# FA 16:1

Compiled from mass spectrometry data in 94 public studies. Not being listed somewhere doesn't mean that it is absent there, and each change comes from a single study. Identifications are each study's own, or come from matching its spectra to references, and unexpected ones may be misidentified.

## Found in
* blood plasma (Homo sapiens)  13 studies
* liver (Mus musculus)  9 studies
* blood serum (Homo sapiens)  5 studies
* blood plasma (Mus musculus)  4 studies
* bone marrow-derived macrophages (Mus musculus)  3 studies
* blood serum (Mus musculus)  3 studies
* blood plasma (Rattus norvegicus)  3 studies
* urine (Homo sapiens)  2 studies
* cerebrospinal fluid (Homo sapiens)  2 studies
* A375 cells (Homo sapiens)  2 studies
* heart (Mus musculus)  2 studies
* brain (Mus musculus)  2 studies
* feces (Mus musculus)  2 studies
* kidney (Mus musculus)  2 studies
* skeletal muscle (Mus musculus)  2 studies
* lung airways (Mus musculus)  2 studies
* spleen (Mus musculus)  2 studies
* lung (Mus musculus)  2 studies
* cultured cells (Trypanosoma brucei brucei)  2 studies
* shoot (Arabidopsis thaliana)  1 study
* milk (Bos taurus)  1 study
* whole animal (Caenorhabditis elegans)  1 study
* duodenum (Canis lupus familiaris)  1 study
* ileum (Canis lupus familiaris)  1 study
* colon (Canis lupus familiaris)  1 study
* rectum (Canis lupus familiaris)  1 study
* Abram cells (Canis lupus familiaris)  1 study
* Angus cells (Canis lupus familiaris)  1 study
* Bliley cells (Canis lupus familiaris)  1 study
* CMT12 cells (Canis lupus familiaris)  1 study
* CMT27 cells (Canis lupus familiaris)  1 study
* Cindy-HSA cells (Canis lupus familiaris)  1 study
* D17 cells (Canis lupus familiaris)  1 study
* DH82 cells (Canis lupus familiaris)  1 study
* Kinsey cells (Canis lupus familiaris)  1 study
* OS24 cells (Canis lupus familiaris)  1 study
* OSA8 cells (Canis lupus familiaris)  1 study
* PARKS cells (Canis lupus familiaris)  1 study
* Tyler1 cells (Canis lupus familiaris)  1 study
* Tyler2 cells (Canis lupus familiaris)  1 study
* cultured cells (Escherichia coli)  1 study
* HEK293 cells (Homo sapiens)  1 study
* kidney (Homo sapiens)  1 study
* liver (Homo sapiens)  1 study
* platelets (Homo sapiens)  1 study
* hepatocytes (Homo sapiens)  1 study
* HOG cells (Homo sapiens)  1 study
* left ventricle (Homo sapiens)  1 study
* A549 cells (Homo sapiens)  1 study
* A549 cells (Homo sapiens with Rickettsia parkeri)  1 study
* feces (Homo sapiens)  1 study
* umbilical cord blood plasma (Homo sapiens)  1 study
* HCT116 spheroids (Homo sapiens)  1 study
* HT-29 spheroids (Homo sapiens)  1 study
* CD8 CAR-T cells (Homo sapiens)  1 study
* MDA-MB-453 cells (Homo sapiens)  1 study
* blood (Homo sapiens)  1 study
* mammary epithelial stem-like cells (Homo sapiens)  1 study
* A375-VR cells (Homo sapiens)  1 study
* temporal cortex (Brodmann area 38) (Homo sapiens)  1 study
* Hep3B cells (Homo sapiens)  1 study
* red blood cells (Homo sapiens)  1 study
* HT-1080 cells (Homo sapiens)  1 study
* MDS-L cells (Homo sapiens)  1 study
* glioma stem cells (Homo sapiens)  1 study
* liver (Macaca fascicularis)  1 study
* blood serum (Macaca fascicularis)  1 study
* hepatic portal vein serum (Macaca fascicularis)  1 study
* brain (Mesocricetus auratus)  1 study
* blood plasma (Mirounga angustirostris)  1 study
* adrenal gland (Mus musculus)  1 study
* brown adipose tissue (Mus musculus)  1 study
* ear skin (Mus musculus)  1 study
* eye (Mus musculus)  1 study
* small intestine (Mus musculus)  1 study
* testis (Mus musculus)  1 study
* white adipose tissue (Mus musculus)  1 study
* gastric antrum (Mus musculus)  1 study
* gastric corpus (Mus musculus)  1 study
* epididymal adipose tissue (Mus musculus)  1 study
* cerebral cortex (Mus musculus)  1 study
* NIH-3T3 cells (Mus musculus)  1 study
* red blood cells (Mus musculus)  1 study
* duodenum (Mus musculus)  1 study
* colon (Mus musculus)  1 study
* skeletal muscle (tibialis anterior) (Mus musculus)  1 study
* skeletal muscle (upper arm) (Mus musculus)  1 study
* blood CD8+ T cells (Mus musculus)  1 study
* spleen and lymph node CD8+ T cells (Mus musculus)  1 study
* peripheral blood mononuclear cells (Mus musculus)  1 study
* spleen macrophages (Mus musculus)  1 study
* liver macrophages (Mus musculus)  1 study
* lung (Mus musculus with Mycobacterium tuberculosis)  1 study
* CAR-T cells (Mus musculus)  1 study
* CD8 CAR-T cells (Mus musculus)  1 study
* melanoma tumor (Mus musculus)  1 study
* blood plasma (Mus musculus with Mus musculus)  1 study
* inguinal adipose tissue (Mus musculus)  1 study
* perigonadal adipose tissue (Mus musculus)  1 study
* heart ventricle (Mus musculus)  1 study
* liver tumor (Mus musculus)  1 study
* bone marrow-derived macrophages (Mus musculus with Escherichia coli)  1 study
* extensor digitorum longus muscle (Mus musculus)  1 study
* soleus muscle (Mus musculus)  1 study
* CD8+ T cells (Mus musculus)  1 study
* spleen (Myotis lucifugus)  1 study
* spleen (Myotis lucifugus with Pseudogymnoascus destructans)  1 study
* white adipose tissue (Myotis lucifugus)  1 study
* hippocampus (Rattus norvegicus)  1 study
* lung (Rattus norvegicus)  1 study
* liver (Rattus norvegicus)  1 study
* brown adipose tissue (Rattus norvegicus)  1 study
* white adipose tissue (Rattus norvegicus)  1 study
* kidney (Rattus norvegicus)  1 study
* heart (Rattus norvegicus)  1 study
* cultured cells (Salmonella enterica)  1 study
* optic chiasm (Xenopus laevis)  1 study
* optic tectum (Xenopus laevis)  1 study
* feces (microbial community with Mus musculus)  1 study

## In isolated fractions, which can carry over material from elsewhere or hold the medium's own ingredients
* egg, lipid extract (Apis mellifera)  1 study
* culture medium (Cricetulus griseus)  1 study
* frontal cortex, extracellular vesicles (Homo sapiens)  1 study
* gastric antrum, isolated glands (Mus musculus)  1 study
* gastric corpus, isolated glands (Mus musculus)  1 study
* heart, mitochondria (Mus musculus)  1 study

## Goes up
* human A375 melanoma cells | vemurafenib-resistant vs parental | 1.7x (n=4)
* plasma of male Yorkshire swine | DCBI injury and hemorrhagic shock vs sham, 0 min after end of shock | 3x (n=5)
* peripheral blood serum of aged male cynomolgus macaques | high-fat high-sugar diet vs chow diet control | 5.2x (n=3)
* serum of male student race-walking athletes | immediately after race walk vs before race walk | 1.9x (n=19)
* serum of adults with cholelithiasis vs serum of adults | cholelithiasis with Liver Qi Stagnation syndrome vs healthy | 1.9x (n=30)
* serum of adults with cholelithiasis vs serum of adults | cholelithiasis with Liver-Gallbladder Damp-Heat syndrome vs healthy | 2.4x (n=28)
* bone marrow-derived macrophages differentiated in culture from C57BL/6J mice | TLR2 ligand (48 h) vs untreated | 1.6x (n=4)
* bone marrow-derived macrophages differentiated in culture from C57BL/6J mice | TLR7 ligand (48 h) vs untreated | 2.5x (n=4)
* bone marrow-derived macrophages differentiated in culture from C57BL/6J mice | TLR9 ligand (48 h) vs untreated | 2.2x (n=4)
* bone marrow-derived macrophages from C57BL/6J mice | TLR2 ligand (48 h) vs untreated, wild type | 1.6x (n=4)
* bone marrow-derived macrophages from C57BL/6J mice | TLR2 ligand (48 h) vs untreated | 2x (n=4)
* bone marrow-derived macrophages from C57BL/6J mice | TLR4 ligand (48 h) vs untreated | 1.5x (n=4)
* bone marrow-derived macrophages from C57BL/6J mice | TLR7 ligand (48 h) vs untreated | 2.8x (n=4)
* bone marrow-derived macrophages from C57BL/6J mice | TLR9 ligand (48 h) vs untreated | 2.5x (n=4)
* bone marrow-derived macrophages from C57BL/6J mice, wild-type | TLR4 ligand vs untreated | 1.8x (n=4)
* cultured bloodstream-form Trypanosoma brucei brucei strain 427 cells | MMV688776 (0.5 µM, 5 h) vs DMSO | 2.8x (n=3)
* cultured bloodstream-form Trypanosoma brucei brucei strain 427 cells | MMV688796 (0.5 µM, 5 h) vs DMSO | 4.4x (n=3)
* cultured bloodstream-form Trypanosoma brucei brucei strain 427 cells | MMV688797 (0.5 µM, 5 h) vs DMSO | 2.1x (n=4)
* cultured bloodstream-form Trypanosoma brucei brucei strain 427 cells | MMV688958 (0.5 µM, 5 h) vs DMSO | 2.9x (n=4)
* cultured bloodstream-form Trypanosoma brucei brucei strain 427 cells | MIPS15 (1 µM, 5 h) vs DMSO | 2.2x (n=4)
* eggs laid by honey bee queens in field colonies of apiary 1 | mid-June vs mid-May collection | 2.2x (n=6)
* cultured primary human hepatocytes | fatty acid-enriched medium vs untreated | 2.3x (n=4)
* liver of aged male cynomolgus macaques | high-fat high-sugar diet vs chow diet control | 3.4x (n=3)
* liver of adult male mice | acute 5% CCl4 vs olive oil control | 1.6x (n=6)
* liver of weanling male mice born to dams fed chow or Western-style diet | maternal Western-style diet vs maternal chow diet | 6.8x (n=3)
* lung of adult female BALB/c mice | 12 weeks after Mycobacterium tuberculosis infection vs uninfected | 1.5x (n=5)
* spleen of mice | 7 Gy irradiation vs not irradiated, both iron-infused | 3.8x (n=5)

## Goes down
* plasma of northern elephant seal pups fasting 1-2 weeks after weaning | 60 min after insulin vs before insulin | 7.3x (n=4)
* blood plasma of B16F10 melanoma-bearing C57BL/6 mice | SCD inhibitor CAY10566 vs vehicle, both on low oleic acid diet | 3.4x (n=6)
* plasma of male and female mice | high-fat diet vs control diet, in wild-type mice | 2.1x (n=10)
* plasma of male and female mice | high-fat diet vs control diet, in Dp16 mice | 2.3x (n=10)
* colon of mice | 11 Gy irradiation vs not irradiated, both after saline infusion | 3.5x (n=4)
* B16F10 melanoma tumors grown subcutaneously in mice | SCD inhibitor CAY10566 vs vehicle, both on high oleic acid diet | 3x (n=5)
* B16F10 melanoma tumors grown subcutaneously in mice | SCD inhibitor CAY10566 with low oleic acid diet vs vehicle with high oleic acid diet | 3x (n=5)